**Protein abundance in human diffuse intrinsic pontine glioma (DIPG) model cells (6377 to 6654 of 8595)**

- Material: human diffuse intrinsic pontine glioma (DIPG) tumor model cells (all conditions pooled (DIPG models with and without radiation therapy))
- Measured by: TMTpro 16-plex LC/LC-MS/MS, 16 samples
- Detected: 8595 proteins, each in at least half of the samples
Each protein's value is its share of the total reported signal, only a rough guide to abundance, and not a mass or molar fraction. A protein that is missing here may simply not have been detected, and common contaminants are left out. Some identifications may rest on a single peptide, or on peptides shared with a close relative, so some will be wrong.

| gene | protein name | share (ppm) |
| --- | --- | --- |
| AKAP7 | A-kinase anchor protein 7 isoform gamma | 9 |
| AIFM2 | Ferroptosis suppressor protein 1 | 9 |
| BCL7B | B-cell CLL/lymphoma 7 protein family member B | 9 |
| FCHSD2 | F-BAR and double SH3 domains protein 2 | 9 |
| TOM1L2 | TOM1-like protein 2 | 9 |
| NMNAT1 | Nicotinamide/nicotinic acid mononucleotide adenylyltransferase 1 | 9 |
| PFKFB4 | 6-phosphofructo-2-kinase/fructose-2,6-bisphosphatase 4 | 9 |
| TMEM165 | Putative divalent cation/proton antiporter TMEM165 | 9 |
| MAN1C1 | Mannosyl-oligosaccharide 1,2-alpha-mannosidase IC | 9 |
| MTM1 | Myotubularin | 9 |
| EDIL3 | EGF-like repeat and discoidin I-like domain-containing protein 3 | 9 |
| DOCK9 | Dedicator of cytokinesis protein 9 | 9 |
| KRBA1 | Protein KRBA1 | 9 |
| PSMC3IP | Homologous-pairing protein 2 homolog | 9 |
| KHK | Ketohexokinase | 8.9 |
| BRINP3 | BMP/retinoic acid-inducible neural-specific protein 3 | 8.9 |
| CTTNBP2 | Cortactin-binding protein 2 | 8.9 |
| OSGEPL1 | tRNA N6-adenosine threonylcarbamoyltransferase, mitochondrial | 8.9 |
| WEE1 | Wee1-like protein kinase | 8.9 |
| USP1 | Ubiquitin carboxyl-terminal hydrolase 1 | 8.9 |
| CHCHD4 | Mitochondrial intermembrane space import and assembly protein 40 | 8.9 |
| SETMAR | Histone-lysine N-methyltransferase SETMAR | 8.9 |
| IDI1_1090082_57aa |  | 8.9 |
| SCG2 | Secretogranin-2 | 8.9 |
| IRAK1 | Interleukin-1 receptor-associated kinase 1 | 8.9 |
| TCP11L1 | T-complex protein 11-like protein 1 | 8.9 |
| USP30 | Ubiquitin carboxyl-terminal hydrolase 30 | 8.9 |
| APOD | Apolipoprotein D | 8.9 |
| KYAT1 | Kynurenine--oxoglutarate transaminase 1 | 8.9 |
| MTERF3 | Transcription termination factor 3, mitochondrial | 8.9 |
| RAD51C | DNA repair protein RAD51 homolog 3 | 8.9 |
| ANAPC10 | Anaphase-promoting complex subunit 10 | 8.9 |
| AMBRA1 | Activating molecule in BECN1-regulated autophagy protein 1 | 8.9 |
| TAF1L | Transcription initiation factor TFIID subunit 1-like | 8.9 |
| SIPA1 | Signal-induced proliferation-associated protein 1 | 8.9 |
| RAB43 | Ras-related protein Rab-43 | 8.9 |
| SPTY2D1 | Protein SPT2 homolog | 8.9 |
| PRR14 | Proline-rich protein 14 | 8.9 |
| SIKE1 | Suppressor of IKBKE 1 | 8.9 |
| PIGA | Phosphatidylinositol N-acetylglucosaminyltransferase subunit A | 8.9 |
| GLA | Alpha-galactosidase A | 8.9 |
| SFT2D3 | Vesicle transport protein SFT2C | 8.9 |
| MIB1 | E3 ubiquitin-protein ligase MIB1 | 8.9 |
| MALT1 | Mucosa-associated lymphoid tissue lymphoma translocation protein 1 | 8.9 |
| AURKA | Aurora kinase A | 8.8 |
| AAGAB | Alpha- and gamma-adaptin-binding protein p34 | 8.8 |
| FBRS | Probable fibrosin-1 | 8.8 |
| RNF138 | E3 ubiquitin-protein ligase RNF138 | 8.8 |
| TBC1D10A | TBC1 domain family member 10A | 8.8 |
| MUTYH | Adenine DNA glycosylase | 8.8 |
| NAA20 | N-alpha-acetyltransferase 20 | 8.8 |
| ELK1 | ETS domain-containing protein Elk-1 | 8.8 |
| PIAS2 | E3 SUMO-protein ligase PIAS2 | 8.8 |
| RFX1 | MHC class II regulatory factor RFX1 | 8.8 |
| PALM3 | Paralemmin-3 | 8.8 |
| COL1A1 | Collagen alpha-1(I) chain | 8.8 |
| TBC1D2B | TBC1 domain family member 2B | 8.8 |
| TANC2 | Protein TANC2 | 8.8 |
| NNMT | Nicotinamide N-methyltransferase | 8.8 |
| SLC25A17 | Peroxisomal membrane protein PMP34 | 8.8 |
| TOM1L1 | TOM1-like protein 1 | 8.8 |
| VSNL1 | Visinin-like protein 1 | 8.8 |
| C3orf20 | Uncharacterized protein C3orf20 | 8.8 |
| WDR59 | GATOR2 complex protein WDR59 | 8.8 |
| UBR1 | E3 ubiquitin-protein ligase UBR1 | 8.8 |
| BBS2 | BBSome complex member BBS2 | 8.8 |
| MCL1 | Induced myeloid leukemia cell differentiation protein Mcl-1 | 8.7 |
| IREB2 | Iron-responsive element-binding protein 2 | 8.7 |
| ADNP2 | Activity-dependent neuroprotector homeobox protein 2 | 8.7 |
| TTL | Tubulin--tyrosine ligase | 8.7 |
| MCF2L | Guanine nucleotide exchange factor DBS | 8.7 |
| DDX28 | Probable ATP-dependent RNA helicase DDX28 | 8.7 |
| MLLT3 | Protein AF-9 | 8.7 |
| DCHS1 | Protocadherin-16 | 8.7 |
| ND4 | NADH-ubiquinone oxidoreductase chain 4 | 8.7 |
| SURF4 | Surfeit locus protein 4 | 8.7 |
| B4DP39 | cDNA FLJ59366, highly similar to SAPS domain family member 3 | 8.7 |
| NTAN1 | Protein N-terminal asparagine amidohydrolase | 8.7 |
| SCAPER | S phase cyclin A-associated protein in the endoplasmic reticulum | 8.7 |
| TBPL2 | TATA box-binding protein-like 2 | 8.7 |
| RAP2A | Ras-related protein Rap-2a | 8.7 |
| HDAC9 | Histone deacetylase 9 | 8.7 |
| RAD51AP1 | RAD51-associated protein 1 | 8.7 |
| TROAP | Tastin | 8.7 |
| LRRC8D | Volume-regulated anion channel subunit LRRC8D | 8.7 |
| C7orf25 | UPF0415 protein C7orf25 | 8.7 |
| UTY | Histone demethylase UTY | 8.7 |
| SYT11 | Synaptotagmin-11 | 8.7 |
| FEM1B | Protein fem-1 homolog B | 8.7 |
| TOE1 | Target of EGR1 protein 1 | 8.7 |
| PARP10 | Protein mono-ADP-ribosyltransferase PARP10 | 8.7 |
| DPP10 | Inactive dipeptidyl peptidase 10 | 8.7 |
| RAB3IL1 | Guanine nucleotide exchange factor for Rab-3A | 8.6 |
| HMGXB3 | HMG domain-containing protein 3 | 8.6 |
| KLHL29 | Kelch-like protein 29 | 8.6 |
| DDX60 | Probable ATP-dependent RNA helicase DDX60 | 8.6 |
| MRPL42 | Large ribosomal subunit protein mL42 | 8.6 |
| TBC1D12 | TBC1 domain family member 12 | 8.6 |
| BCL7A | B-cell CLL/lymphoma 7 protein family member A | 8.6 |
| SERINC1 | Serine incorporator 1 | 8.6 |
| GNL3L | Guanine nucleotide-binding protein-like 3-like protein | 8.6 |
| PDCD2L | Programmed cell death protein 2-like | 8.6 |
| BFSP1 | Filensin | 8.6 |
| CACTIN | Splicing factor Cactin | 8.6 |
| FAM83D | Protein FAM83D | 8.6 |
| AMMECR1 | Nuclear protein AMMECR1 | 8.6 |
| RGS3 | Regulator of G-protein signaling 3 | 8.6 |
| ZNF827 | Zinc finger protein 827 | 8.6 |
| PLEKHM2 | Pleckstrin homology domain-containing family M member 2 | 8.6 |
| WIPF2 | WAS/WASL-interacting protein family member 2 | 8.6 |
| CEP164 | Centrosomal protein of 164 kDa | 8.6 |
| TRMT11 | tRNA (guanine(10)-N(2))-methyltransferase TRMT11 | 8.6 |
| TMEM38B | Trimeric intracellular cation channel type B | 8.6 |
| RNF115 | E3 ubiquitin-protein ligase RNF115 | 8.6 |
| NKAP | NF-kappa-B-activating protein | 8.6 |
| SVIP | Small VCP/p97-interacting protein | 8.6 |
| CNNM3 | Metal transporter CNNM3 | 8.6 |
| MMS22L | Protein MMS22-like | 8.5 |
| TUT1 | Speckle targeted PIP5K1A-regulated poly(A) polymerase | 8.5 |
| NUFIP1 | FMR1-interacting protein NUFIP1 | 8.5 |
| AK6 | Adenylate kinase isoenzyme 6 | 8.5 |
| STAMBPL1 | AMSH-like protease | 8.5 |
| TAB2 | TGF-beta-activated kinase 1 and MAP3K7-binding protein 2 | 8.5 |
| KCTD5 | BTB/POZ domain-containing protein KCTD5 | 8.5 |
| TNRC6C | Trinucleotide repeat-containing gene 6C protein | 8.5 |
| MTNAP1 | Mitochondrial nucleoid-associated protein 1 | 8.5 |
| ARHGEF10L | Rho guanine nucleotide exchange factor 10-like protein | 8.5 |
| SEMA3A | Semaphorin-3A | 8.5 |
| TPST2 | Protein-tyrosine sulfotransferase 2 | 8.5 |
| RPLP1 | Large ribosomal subunit protein P1 | 8.5 |
| SPINDOC | Spindlin interactor and repressor of chromatin-binding protein | 8.5 |
| CKMT1A | Creatine kinase U-type, mitochondrial | 8.5 |
| ATG2B | Autophagy-related protein 2 homolog B | 8.5 |
| PRDM1 | PR domain zinc finger protein 1 | 8.5 |
| CRYBG3 | Very large A-kinase anchor protein | 8.5 |
| YPEL5 | Protein yippee-like 5 | 8.5 |
| FHIP2A | FHF complex subunit HOOK interacting protein 2A | 8.5 |
| RPS29 | Small ribosomal subunit protein uS14 | 8.5 |
| SENP6 | Sentrin-specific protease 6 | 8.5 |
| CEP295 | Centrosomal protein of 295 kDa | 8.5 |
| ATCAY | Caytaxin | 8.5 |
| FUCA1 | Tissue alpha-L-fucosidase | 8.5 |
| RNF11 | RING finger protein 11 | 8.5 |
| STEAP3 | Metalloreductase STEAP3 | 8.4 |
| SLC33A1 | Acetyl-coenzyme A transporter 1 | 8.4 |
| TDRD3 | Tudor domain-containing protein 3 | 8.4 |
| CNTLN | Centlein | 8.4 |
| FBXW2 | F-box/WD repeat-containing protein 2 | 8.4 |
| RAD51 | DNA repair protein RAD51 homolog 1 | 8.4 |
| GDAP1L1 | Ganglioside-induced differentiation-associated protein 1-like 1 | 8.4 |
| NFX1 | Transcriptional repressor NF-X1 | 8.4 |
| ZBTB33 | Transcriptional regulator Kaiso | 8.4 |
| GTF2H3 | General transcription factor IIH subunit 3 | 8.4 |
| CALCOCO1 | Calcium-binding and coiled-coil domain-containing protein 1 | 8.4 |
| MED18 | Mediator of RNA polymerase II transcription subunit 18 | 8.4 |
| C12orf57 | Protein C10 | 8.4 |
| UBL5 | Ubiquitin-like protein 5 | 8.4 |
| KALRN | Kalirin | 8.4 |
| SOS1 | Son of sevenless homolog 1 | 8.4 |
| UPRT | Uracil phosphoribosyltransferase homolog | 8.4 |
| GCSH | Glycine cleavage system H protein, mitochondrial | 8.4 |
| TTC21B | Tetratricopeptide repeat protein 21B | 8.4 |
| FBXL17 | F-box/LRR-repeat protein 17 | 8.4 |
| PPP4R4 | Serine/threonine-protein phosphatase 4 regulatory subunit 4 | 8.4 |
| GANC | Neutral alpha-glucosidase C | 8.3 |
| PARP4 | Protein mono-ADP-ribosyltransferase PARP4 | 8.3 |
| MYH4 | Myosin-4 | 8.3 |
| MRPL32 | Large ribosomal subunit protein bL32m | 8.3 |
| CCDC85C | Coiled-coil domain-containing protein 85C | 8.3 |
| IFIH1 | Interferon-induced helicase C domain-containing protein 1 | 8.3 |
| LARP6 | La-related protein 6 | 8.3 |
| CHM | Rab proteins geranylgeranyltransferase component A 1 | 8.3 |
| C2orf72 | Uncharacterized protein C2orf72 | 8.3 |
| SPRYD7 | SPRY domain-containing protein 7 | 8.3 |
| MED12L | Mediator of RNA polymerase II transcription subunit 12-like protein | 8.3 |
| NIPAL3 | NIPA-like protein 3 | 8.3 |
| APBB1 | Amyloid beta precursor protein binding family B member 1 | 8.3 |
| TMEM63B | Mechanosensitive cation channel TMEM63B | 8.3 |
| Q59F71 | Metalloendopeptidase | 8.3 |
| CNNM4 | Metal transporter CNNM4 | 8.3 |
| PRKD1 | Serine/threonine-protein kinase D1 | 8.3 |
| BIRC5 | Baculoviral IAP repeat-containing protein 5 | 8.3 |
| MEX3A | RNA-binding protein MEX3A | 8.3 |
| TECPR2 | Tectonin beta-propeller repeat-containing protein 2 | 8.3 |
| ATR | Serine/threonine-protein kinase ATR | 8.3 |
| PCDH19 | Protocadherin-19 | 8.3 |
| NYNRIN | Protein NYNRIN | 8.3 |
| ARMH3 | Armadillo-like helical domain-containing protein 3 | 8.3 |
| MB21D2 | Nucleotidyltransferase MB21D2 | 8.3 |
| CARD8 | Caspase recruitment domain-containing protein 8 | 8.3 |
| ARMCX4 | Armadillo repeat-containing X-linked protein 4 | 8.3 |
| SOX11 | Transcription factor SOX-11 | 8.2 |
| PTPRG | Receptor-type tyrosine-protein phosphatase gamma | 8.2 |
| PET100 | Protein PET100 homolog, mitochondrial | 8.2 |
| CROT | Peroxisomal carnitine O-octanoyltransferase | 8.2 |
| ARHGEF17 | Rho guanine nucleotide exchange factor 17 | 8.2 |
| PCDH19_99664194_1348aa |  | 8.2 |
| CUL9 | Cullin-9 | 8.2 |
| ASTN1 | Astrotactin-1 | 8.2 |
| PANK1 | Pantothenate kinase 1 | 8.2 |
| SUPT7L | STAGA complex 65 subunit gamma | 8.2 |
| TAF5L | TAF5-like RNA polymerase II p300/CBP-associated factor-associated factor 65 kDa subunit 5L | 8.2 |
| DCAF10 | DDB1- and CUL4-associated factor 10 | 8.2 |
| MYLK | Myosin light chain kinase, smooth muscle | 8.2 |
| NECTIN1 | Nectin-1 | 8.2 |
| MAPK8 | Mitogen-activated protein kinase 8 | 8.2 |
| GJA1 | Gap junction alpha-1 protein | 8.2 |
| SPATA33 | Spermatogenesis-associated protein 33 | 8.2 |
| CCN1 | CCN family member 1 | 8.2 |
| CCDC18 | Coiled-coil domain-containing protein 18 | 8.2 |
| NTHL1 | Endonuclease III-like protein 1 | 8.2 |
| ORC5 | Origin recognition complex subunit 5 | 8.2 |
| POLR2G | DNA-directed RNA polymerase II subunit RPB7 | 8.2 |
| ICAM1 | Intercellular adhesion molecule 1 | 8.2 |
| RNF220 | E3 ubiquitin-protein ligase RNF220 | 8.2 |
| OSCP1 | Protein OSCP1 | 8.1 |
| PLCE1 | 1-phosphatidylinositol 4,5-bisphosphate phosphodiesterase epsilon-1 | 8.1 |
| NAF1 | H/ACA ribonucleoprotein complex non-core subunit NAF1 | 8.1 |
| SUHW4 | Suppressor of hairy wing homolog 4 (Drosophila), isoform CRA_a | 8.1 |
| RFX4 | Transcription factor RFX4 | 8.1 |
| SH3BP5 | SH3 domain-binding protein 5 | 8.1 |
| MARF1 | Meiosis regulator and mRNA stability factor 1 | 8.1 |
| C6orf120 | UPF0669 protein C6orf120 | 8.1 |
| H0YIV9 | Glutamyl-tRNA(Gln) amidotransferase subunit C, mitochondrial | 8.1 |
| HIRA | Protein HIRA | 8.1 |
| ELOVL5 | Very long chain fatty acid elongase 5 | 8.1 |
| SOX12 | Transcription factor SOX-12 | 8.1 |
| PDE4D | 3',5'-cyclic-AMP phosphodiesterase 4D | 8.1 |
| RPAP1 | RNA polymerase II-associated protein 1 | 8.1 |
| DNAAF9 | Dynein axonemal assembly factor 9 | 8.1 |
| SREK1IP1 | Protein SREK1IP1 | 8.1 |
| TIMM10B | Mitochondrial import inner membrane translocase subunit Tim10 B | 8.1 |
| SLC16A2 | Monocarboxylate transporter 8 | 8.1 |
| RPF1 | Ribosome production factor 1 | 8.1 |
| CENPM | Centromere protein M | 8.1 |
| ANKS3 | Ankyrin repeat and SAM domain-containing protein 3 | 8.1 |
| Q6ZP26 | cDNA FLJ26672 fis, clone MPG03403, highly similar to Ligatin (Hepatocellular carcinoma-associated antigen 56) | 8 |
| STARD4 | StAR-related lipid transfer protein 4 | 8 |
| DNAH6 | Dynein axonemal heavy chain 6 | 8 |
| XIAP | E3 ubiquitin-protein ligase XIAP | 8 |
| SLC25A19 | Mitochondrial thiamine pyrophosphate carrier | 8 |
| CES2 | Cocaine esterase | 8 |
| DKFZp686I14200 | Geranylgeranyl transferase type II subunit alpha | 8 |
| KLHL11 | Kelch-like protein 11 | 8 |
| MSANTD4 | Myb/SANT-like DNA-binding domain-containing protein 4 | 8 |
| HIVEP1 | Zinc finger protein 40 | 8 |
| XRCC3 | DNA repair protein XRCC3 | 8 |
| ZNF724 | Zinc finger protein 724 | 8 |
| KIAA1549 | UPF0606 protein KIAA1549 | 8 |
| SCLY | Selenocysteine lyase | 8 |
| INPP5K | Inositol polyphosphate 5-phosphatase K | 8 |
| ST7 | Suppressor of tumorigenicity 7 protein | 8 |
| NOA1 | Nitric oxide-associated protein 1 | 8 |
| TRUB2 | Pseudouridylate synthase TRUB2, mitochondrial | 8 |
| EFR3A | Protein EFR3 homolog A | 8 |
| MTRFR | Mitochondrial translation release factor in rescue | 8 |
| MVB12A | Multivesicular body subunit 12A | 8 |
| HPS5 | BLOC-2 complex member HPS5 | 8 |
| PMS2 | Mismatch repair endonuclease PMS2 | 8 |
| E2F4 | Transcription factor E2F4 | 8 |
| MPND | MPN domain-containing protein | 8 |
| SRGAP3 | SLIT-ROBO Rho GTPase-activating protein 3 | 7.9 |
| ADAM15 | Disintegrin and metalloproteinase domain-containing protein 15 | 7.9 |
| USP33 | Ubiquitin carboxyl-terminal hydrolase 33 | 7.9 |
| SLC4A8 | Electroneutral sodium bicarbonate exchanger 1 | 7.9 |
| NFATC4 | Nuclear factor of activated T-cells, cytoplasmic 4 | 7.9 |
| PRR12 | Proline-rich protein 12 | 7.9 |
| DOT1L | Histone-lysine N-methyltransferase, H3 lysine-79 specific | 7.9 |
| PLEKHA4 | Pleckstrin homology domain-containing family A member 4 | 7.9 |
| PIK3R2 | Phosphatidylinositol 3-kinase regulatory subunit beta | 7.9 |
| NOL12 | Nucleolar protein 12 | 7.9 |
| TMEM59 | Transmembrane protein 59 | 7.9 |
| SLC44A1 | Choline transporter-like protein 1 | 7.9 |
| CD34 | Hematopoietic progenitor cell antigen CD34 | 7.9 |
| COQ8A | Atypical kinase COQ8A, mitochondrial | 7.9 |
| APC | Adenomatous polyposis coli protein | 7.9 |
| ARHGAP11A | Rho GTPase-activating protein 11A | 7.9 |
| SNRPE | Small nuclear ribonucleoprotein E | 7.9 |